**Macaca mulatta ATP6V1H V-type proton ATPase subunit H**

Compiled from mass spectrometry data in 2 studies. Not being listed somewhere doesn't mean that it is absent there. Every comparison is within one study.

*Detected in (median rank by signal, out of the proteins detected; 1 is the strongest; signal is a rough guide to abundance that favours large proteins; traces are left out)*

• hypothalamus — no. 550 of 6100 (1 study)
• entorhinal cortex — no. 280 of 1300 (1 study)
• dorsolateral prefrontal cortex — no. 270 of 1100 (1 study)
• primary visual cortex — no. 410 of 1200 (1 study)
• pancreas — no. 1900 of 5300 (1 study)
• lung — no. 2600 of 6200 (1 study)
• stomach — no. 2700 of 6600 (1 study)
• ileocecum — no. 2400 of 5300 (1 study)